## STAC – SH3 and cysteine-rich domain-containing protein in Homo sapiens

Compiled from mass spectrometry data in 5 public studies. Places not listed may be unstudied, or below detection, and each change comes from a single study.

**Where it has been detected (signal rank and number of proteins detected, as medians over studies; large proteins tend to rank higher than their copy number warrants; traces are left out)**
• interventricular septum | rank 2600 of 5400 (1 study)
• A549 cells | rank 5100 of 7500 (1 study)

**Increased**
• human SH-SY5Y neuroblastoma cells; differentiation for 10 days vs undifferentiated, wild type: 2-fold (n=3)

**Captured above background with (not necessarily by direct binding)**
• streptavidin pull-downs of biotinylated proteins from human T-REx Flp-In HEK293 cells expressing Flag-miniTurbo; miniTurbo-NEDD4-1 proximity labeling vs miniTurbo alone: quantified only in NEDD4-1 bait (n=2)

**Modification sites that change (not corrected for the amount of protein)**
• S255 phosphorylation (Q99469): human ML-1 cells; 10% serum (10 min) vs untreated: 3.3-fold higher (n=4)